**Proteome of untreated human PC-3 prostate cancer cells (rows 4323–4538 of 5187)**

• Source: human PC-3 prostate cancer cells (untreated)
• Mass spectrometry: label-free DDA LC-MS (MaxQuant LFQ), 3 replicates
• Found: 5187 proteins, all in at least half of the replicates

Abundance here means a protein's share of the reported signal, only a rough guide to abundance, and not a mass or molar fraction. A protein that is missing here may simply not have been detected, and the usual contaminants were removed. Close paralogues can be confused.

| gene | name | amount (ppm) | detected in |
| --- | --- | --- | --- |
| STRBP | Spermatid perinuclear RNA-binding protein | 5.2 | 3/3 |
| EHMT1 | Histone-lysine N-methyltransferase EHMT1 | 5.2 | 3/3 |
| BRD2 | Bromodomain-containing protein 2 | 5.2 | 2/3 |
| ARID2 | AT-rich interactive domain-containing protein 2 | 5.2 | 3/3 |
| FMC1 | Protein FMC1 homolog | 5.2 | 3/3 |
| NVL | Nuclear valosin-containing protein-like | 5.2 | 3/3 |
| POP4 | Ribonuclease P protein subunit p29 | 5.2 | 3/3 |
| BCAM | Basal cell adhesion molecule | 5.2 | 3/3 |
| GINS2 | DNA replication complex GINS protein PSF2 | 5.2 | 2/3 |
| TTC28 | Tetratricopeptide repeat protein 28 | 5.2 | 3/3 |
| SYDE1 | Rho GTPase-activating protein SYDE1 | 5.2 | 3/3 |
| AP5Z1 | AP-5 complex subunit zeta-1 | 5.2 | 3/3 |
| ZMYM3 | Zinc finger MYM-type protein 3 | 5.2 | 3/3 |
| CRYBG3 | Very large A-kinase anchor protein | 5.2 | 3/3 |
| CAPN7 | Calpain-7 | 5.2 | 3/3 |
| DDX31 | ATP-dependent DNA helicase DDX31 | 5.1 | 3/3 |
| MTIF3 | Translation initiation factor IF-3, mitochondrial | 5.1 | 3/3 |
| SRSF4 | Serine/arginine-rich splicing factor 4 | 5.1 | 3/3 |
| MTA3 | Metastasis-associated protein MTA3 | 5.1 | 3/3 |
| SCOC | Short coiled-coil protein | 5.1 | 3/3 |
| PTGES | Prostaglandin E synthase | 5.1 | 2/3 |
| XYLB | Xylulose kinase | 5.1 | 3/3 |
| CHMP4A | Charged multivesicular body protein 4a | 5.1 | 2/3 |
| KDELR1/KDELR2 | ER lumen protein-retaining receptor 1 | 5.1 | 2/3 |
| HDHD2 | Haloacid dehalogenase-like hydrolase domain-containing protein 2 | 5.1 | 3/3 |
| SPC24 | Kinetochore protein Spc24 | 5.1 | 2/3 |
| ACYP1 | Acylphosphatase-1 | 5.1 | 2/3 |
| LAMC1 | Laminin subunit gamma-1 | 5.1 | 3/3 |
| GLIPR2 | Golgi-associated plant pathogenesis-related protein 1 | 5.1 | 3/3 |
| FOSL2 | Fos-related antigen 2 | 5.1 | 3/3 |
| SELENOF | Selenoprotein F | 5.1 | 3/3 |
| CIZ1 | Cip1-interacting zinc finger protein | 5.1 | 3/3 |
| A0A1B0GWI6 |  | 5.1 | 3/3 |
| FUCA1 | Tissue alpha-L-fucosidase | 5.1 | 3/3 |
| GTF2A1 | Transcription initiation factor IIA subunit 1 | 5 | 3/3 |
| RPS6KB2 | Ribosomal protein S6 kinase beta-2 | 5 | 3/3 |
| LAMA3 | Laminin subunit alpha-3 | 5 | 3/3 |
| DOCK6 | Dedicator of cytokinesis protein 6 | 5 | 3/3 |
| GRPEL2 | GrpE protein homolog 2, mitochondrial | 5 | 2/3 |
| CENPU | Centromere protein U | 5 | 3/3 |
| SERPINB7 | Serpin B7 | 5 | 3/3 |
| FUCA2 | Plasma alpha-L-fucosidase | 5 | 2/3 |
| MTMR2 | Phosphatidylinositol-3,5-bisphosphate 3-phosphatase MTMR2 | 5 | 2/3 |
| MFN1 | Mitofusin-1 | 5 | 3/3 |
| FBXO22 | F-box only protein 22 | 5 | 2/3 |
| TXNIP | Thioredoxin-interacting protein | 5 | 3/3 |
| SPEN | Msx2-interacting protein | 5 | 2/3 |
| TRIM27 | Zinc finger protein RFP | 5 | 3/3 |
| C5orf22 | UPF0489 protein C5orf22 | 5 | 3/3 |
| TBC1D13 | TBC1 domain family member 13 | 5 | 3/3 |
| STX6 | Syntaxin-6 | 5 | 3/3 |
| RAB24 | Ras-related protein Rab-24 | 5 | 3/3 |
| DDX55 | ATP-dependent RNA helicase DDX55 | 5 | 3/3 |
| TAF9B | Transcription initiation factor TFIID subunit 9B | 5 | 3/3 |
| FMNL3 | Formin-like protein 3 | 5 | 3/3 |
| MST1R | Macrophage-stimulating protein receptor | 4.9 | 3/3 |
| WAC | WW domain-containing adapter protein with coiled-coil | 4.9 | 2/3 |
| VEZT | Vezatin | 4.9 | 3/3 |
| SLC27A1 | Long-chain fatty acid transport protein 1 | 4.9 | 3/3 |
| STX10 | Syntaxin-10 | 4.9 | 3/3 |
| DCAKD | Dephospho-CoA kinase domain-containing protein | 4.9 | 2/3 |
| ADD3 | Gamma-adducin | 4.9 | 3/3 |
| TASOR2 | Protein TASOR 2 | 4.9 | 3/3 |
| MGMT | Methylated-DNA--protein-cysteine methyltransferase | 4.9 | 3/3 |
| RAPH1 | Ras-associated and pleckstrin homology domains-containing protein 1 | 4.9 | 3/3 |
| CCDC137 | Coiled-coil domain-containing protein 137 | 4.9 | 3/3 |
| CYHR1 | Cysteine and histidine-rich protein 1 | 4.9 | 3/3 |
| PSME3IP1 | PSME3-interacting protein | 4.9 | 3/3 |
| CUSTOS | Protein CUSTOS | 4.9 | 3/3 |
| ITGA5 | Integrin alpha-5 | 4.9 | 2/3 |
| PARP4 | Protein mono-ADP-ribosyltransferase PARP4 | 4.9 | 3/3 |
| CUTC | Copper homeostasis protein cutC homolog | 4.9 | 3/3 |
| BBX | HMG box transcription factor BBX | 4.9 | 3/3 |
| KDM2A | Lysine-specific demethylase 2A | 4.8 | 3/3 |
| CEBPB | CCAAT/enhancer-binding protein beta | 4.8 | 2/3 |
| PNMA2 | Paraneoplastic antigen Ma2 | 4.8 | 2/3 |
| USP13 | Ubiquitin carboxyl-terminal hydrolase 13 | 4.8 | 3/3 |
| NUBP1 | Cytosolic Fe-S cluster assembly factor NUBP1 | 4.8 | 3/3 |
| YRDC | Threonylcarbamoyl-AMP synthase | 4.8 | 3/3 |
| MAPT | Microtubule-associated protein tau | 4.8 | 2/3 |
| SCAF4 | SR-related and CTD-associated factor 4 | 4.8 | 3/3 |
| MX2 | Interferon-induced GTP-binding protein Mx2 | 4.8 | 2/3 |
| CCDC9 | Coiled-coil domain-containing protein 9 | 4.8 | 3/3 |
| MLPH | Melanophilin | 4.8 | 3/3 |
| BDH2 | Dehydrogenase/reductase SDR family member 6 | 4.8 | 2/3 |
| SLC44A2 | Choline transporter-like protein 2 | 4.8 | 2/3 |
| SLBP | Histone RNA hairpin-binding protein | 4.8 | 3/3 |
| ABCC4 | ATP-binding cassette sub-family C member 4 | 4.8 | 3/3 |
| GTF2B | Transcription initiation factor IIB | 4.8 | 2/3 |
| IRS1 | Insulin receptor substrate 1 | 4.8 | 3/3 |
| CRYZL1 | Quinone oxidoreductase-like protein 1 | 4.7 | 3/3 |
| MICOS10 | MICOS complex subunit MIC10 | 4.7 | 2/3 |
| WDR89 | WD repeat-containing protein 89 | 4.7 | 3/3 |
| EPDR1 | Mammalian ependymin-related protein 1 | 4.7 | 3/3 |
| AGAP3 | Arf-GAP with GTPase, ANK repeat and PH domain-containing protein 3 | 4.7 | 3/3 |
| TGFB2 | Transforming growth factor beta-2 proprotein | 4.7 | 2/3 |
| CEP97 | Centrosomal protein of 97 kDa | 4.7 | 3/3 |
| GLMN | Glomulin | 4.7 | 3/3 |
| GOLGA1 | Golgin subfamily A member 1 | 4.7 | 2/3 |
| CLCN7 | H(+)/Cl(-) exchange transporter 7 | 4.7 | 3/3 |
| CDK13 | Cyclin-dependent kinase 13 | 4.7 | 2/3 |
| FITM2 | Acyl-coenzyme A diphosphatase FITM2 | 4.7 | 3/3 |
| SPIN1/SPIN3 | Spindlin-1 | 4.7 | 3/3 |
| TRAPPC11 | Trafficking protein particle complex subunit 11 | 4.7 | 3/3 |
| MTMR1 | Phosphatidylinositol-3-phosphate phosphatase MTMR1 | 4.7 | 3/3 |
| KNOP1 | Lysine-rich nucleolar protein 1 | 4.7 | 3/3 |
| BUD13 | BUD13 homolog | 4.7 | 2/3 |
| NR2F2/NR2F1 | COUP transcription factor 2 | 4.7 | 3/3 |
| ZNF316 | Zinc finger protein 316 | 4.7 | 2/3 |
| GATD1 | Glutamine amidotransferase-like class 1 domain-containing protein 1 | 4.7 | 3/3 |
| UBE2Q1 | Ubiquitin-conjugating enzyme E2 Q1 | 4.7 | 2/3 |
| PTER | N-acetyltaurine hydrolase | 4.7 | 3/3 |
| TRAPPC4 | Trafficking protein particle complex subunit 4 | 4.7 | 3/3 |
| ALKBH5 | RNA demethylase ALKBH5 | 4.6 | 3/3 |
| AR | Androgen receptor | 4.6 | 2/3 |
| INTS14 | Integrator complex subunit 14 | 4.6 | 3/3 |
| RNASEH2B | Ribonuclease H2 subunit B | 4.6 | 3/3 |
| LTBP1 | Latent-transforming growth factor beta-binding protein 1 | 4.6 | 3/3 |
| MCM3AP | Germinal-center associated nuclear protein | 4.6 | 2/3 |
| HIKESHI | Protein Hikeshi | 4.6 | 3/3 |
| BRAT1 | Integrator complex assembly factor BRAT1 | 4.6 | 3/3 |
| TRMT11 | tRNA (guanine(10)-N(2))-methyltransferase TRMT11 | 4.6 | 3/3 |
| RPIA | Ribose-5-phosphate isomerase | 4.6 | 2/3 |
| MRPL32 | Large ribosomal subunit protein bL32m | 4.6 | 3/3 |
| HELZ2 | 3'-5' exoribonuclease HELZ2 | 4.6 | 3/3 |
| GXYLT1 | Glucoside xylosyltransferase 1 | 4.6 | 3/3 |
| ALG6 | Dolichyl pyrophosphate Man9GlcNAc2 alpha-1,3-glucosyltransferase | 4.6 | 3/3 |
| SNX15 | Sorting nexin-15 | 4.6 | 2/3 |
| HPS6 | BLOC-2 complex member HPS6 | 4.6 | 3/3 |
| FUT11 | GDP-fucose protein O-fucosyltransferase 4 | 4.6 | 3/3 |
| SAMD8 | Sphingomyelin synthase-related protein 1 | 4.6 | 3/3 |
| NUDT16L1 | Tudor-interacting repair regulator protein | 4.6 | 3/3 |
| DHX33 | ATP-dependent RNA helicase DHX33 | 4.5 | 3/3 |
| OSBPL11 | Oxysterol-binding protein-related protein 11 | 4.5 | 3/3 |
| ERRFI1 | ERBB receptor feedback inhibitor 1 | 4.5 | 3/3 |
| LDHD | Probable D-lactate dehydrogenase, mitochondrial | 4.5 | 3/3 |
| MIOS | GATOR2 complex protein MIOS | 4.5 | 3/3 |
| IRF2BP2 | Interferon regulatory factor 2-binding protein 2 | 4.5 | 2/3 |
| RIGI | Antiviral innate immune response receptor RIG-I | 4.5 | 3/3 |
| EIF1B | Eukaryotic translation initiation factor 1b | 4.5 | 3/3 |
| DTNBP1 | Dysbindin | 4.5 | 3/3 |
| TRAFD1 | TRAF-type zinc finger domain-containing protein 1 | 4.5 | 3/3 |
| ISCA2 | Iron-sulfur cluster assembly 2 homolog, mitochondrial | 4.5 | 2/3 |
| POLA2 | DNA polymerase alpha subunit B | 4.5 | 3/3 |
| BOD1 | Biorientation of chromosomes in cell division protein 1 | 4.4 | 3/3 |
| TOP3B | DNA topoisomerase 3-beta-1 | 4.4 | 3/3 |
| ASCC2 | Activating signal cointegrator 1 complex subunit 2 | 4.4 | 3/3 |
| C2CD2L | Phospholipid transfer protein C2CD2L | 4.4 | 3/3 |
| PDPK1/PDPK2P | 3-phosphoinositide-dependent protein kinase 1 | 4.4 | 3/3 |
| SHARPIN | Sharpin | 4.4 | 3/3 |
| OGFOD1 | Prolyl 3-hydroxylase OGFOD1 | 4.4 | 2/3 |
| TRAPPC12 | Trafficking protein particle complex subunit 12 | 4.4 | 3/3 |
| ERVK3-1 | Endogenous retrovirus group K3 member 1 | 4.4 | 3/3 |
| IFRD2 | Interferon-related developmental regulator 2 | 4.4 | 3/3 |
| KAT7 | Histone acetyltransferase KAT7 | 4.4 | 3/3 |
| APH1A | Gamma-secretase subunit APH-1A | 4.4 | 2/3 |
| SARDH | Sarcosine dehydrogenase, mitochondrial | 4.4 | 3/3 |
| GALNS | N-acetylgalactosamine-6-sulfatase | 4.4 | 3/3 |
| ASF1B | Histone chaperone ASF1B | 4.4 | 2/3 |
| LRP10 | Low-density lipoprotein receptor-related protein 10 | 4.4 | 3/3 |
| RNF25 | E3 ubiquitin-protein ligase RNF25 | 4.4 | 3/3 |
| FBXO38 | F-box only protein 38 | 4.4 | 3/3 |
| PLEKHA6 | Pleckstrin homology domain-containing family A member 6 | 4.4 | 2/3 |
| CHD1 | Chromodomain-helicase-DNA-binding protein 1 | 4.4 | 3/3 |
| PUDP | Pseudouridine-5'-phosphatase | 4.3 | 2/3 |
| TMEM126B | Complex I assembly factor TMEM126B, mitochondrial | 4.3 | 3/3 |
| HOMER3 | Homer protein homolog 3 | 4.3 | 2/3 |
| SLX9 | Ribosome biogenesis protein SLX9 homolog | 4.3 | 3/3 |
| CTU2 | Cytoplasmic tRNA 2-thiolation protein 2 | 4.3 | 3/3 |
| LRSAM1 | E3 ubiquitin-protein ligase LRSAM1 | 4.3 | 3/3 |
| FCF1 | rRNA-processing protein FCF1 homolog | 4.3 | 2/3 |
| MTHFR | Methylenetetrahydrofolate reductase (NADPH) | 4.3 | 2/3 |
| RNGTT | mRNA-capping enzyme | 4.3 | 3/3 |
| NOA1 | Nitric oxide-associated protein 1 | 4.3 | 3/3 |
| COMMD8 | COMM domain-containing protein 8 | 4.3 | 2/3 |
| DAB2 | Disabled homolog 2 | 4.3 | 3/3 |
| RWDD4 | RWD domain-containing protein 4 | 4.3 | 3/3 |
| STAG1 | Cohesin subunit SA-1 | 4.3 | 3/3 |
| TPD52L1 | Tumor protein D53 | 4.3 | 3/3 |
| TOMM40L | Mitochondrial import receptor subunit TOM40B | 4.3 | 3/3 |
| GMIP | GEM-interacting protein | 4.3 | 3/3 |
| TGFBI | Transforming growth factor-beta-induced protein ig-h3 | 4.3 | 2/3 |
| MCUR1 | Mitochondrial calcium uniporter regulator 1 | 4.3 | 3/3 |
| SMC6 | Structural maintenance of chromosomes protein 6 | 4.2 | 3/3 |
| ADD2 | Beta-adducin | 4.2 | 3/3 |
| USP25 | Ubiquitin carboxyl-terminal hydrolase 25 | 4.2 | 3/3 |
| SLC1A4 | Neutral amino acid transporter A | 4.2 | 3/3 |
| MAP3K4 | Mitogen-activated protein kinase kinase kinase 4 | 4.2 | 2/3 |
| WASHC3 | WASH complex subunit 3 | 4.2 | 3/3 |
| TRAPPC1 | Trafficking protein particle complex subunit 1 | 4.2 | 3/3 |
| AKAP17A | A-kinase anchor protein 17A | 4.2 | 3/3 |
| GALNT1 | Polypeptide N-acetylgalactosaminyltransferase 1 | 4.2 | 3/3 |
| IQSEC1 | IQ motif and SEC7 domain-containing protein 1 | 4.2 | 3/3 |
| RUFY2 | RUN and FYVE domain-containing protein 2 | 4.2 | 3/3 |
| AGPAT5 | 1-acyl-sn-glycerol-3-phosphate acyltransferase epsilon | 4.2 | 2/3 |
| CMC2 | COX assembly mitochondrial protein 2 homolog | 4.2 | 3/3 |
| CDC42EP4 | Cdc42 effector protein 4 | 4.2 | 3/3 |
| CHST14 | Carbohydrate sulfotransferase 14 | 4.2 | 3/3 |
| TRAF2 | TNF receptor-associated factor 2 | 4.2 | 2/3 |
| TAF10 | Transcription initiation factor TFIID subunit 10 | 4.2 | 2/3 |
| RNASEH2C | Ribonuclease H2 subunit C | 4.2 | 2/3 |
| ZMYND8 | MYND-type zinc finger-containing chromatin reader ZMYND8 | 4.2 | 3/3 |
| FER | Tyrosine-protein kinase Fer | 4.2 | 3/3 |
| YEATS4 | YEATS domain-containing protein 4 | 4.2 | 2/3 |
| AK6 | Adenylate kinase isoenzyme 6 | 4.2 | 3/3 |
| RALGAPA1 | Ral GTPase-activating protein subunit alpha-1 | 4.1 | 2/3 |
| ABCB8 | Mitochondrial potassium channel ATP-binding subunit | 4.1 | 3/3 |
| VPS36 | Vacuolar protein-sorting-associated protein 36 | 4.1 | 2/3 |
| RETREG2 | Reticulophagy regulator 2 | 4.1 | 3/3 |
| IRF6 | Interferon regulatory factor 6 | 4.1 | 3/3 |
| CHM | Rab proteins geranylgeranyltransferase component A 1 | 4.1 | 3/3 |
| C19orf25 | UPF0449 protein C19orf25 | 4.1 | 3/3 |
| ABCB6 | ATP-binding cassette sub-family B member 6 | 4.1 | 3/3 |
| PHRF1 | PHD and RING finger domain-containing protein 1 | 4.1 | 3/3 |
| TCP11L1 | T-complex protein 11-like protein 1 | 4.1 | 3/3 |
| ATE1 | Arginyl-tRNA--protein transferase 1 | 4.1 | 3/3 |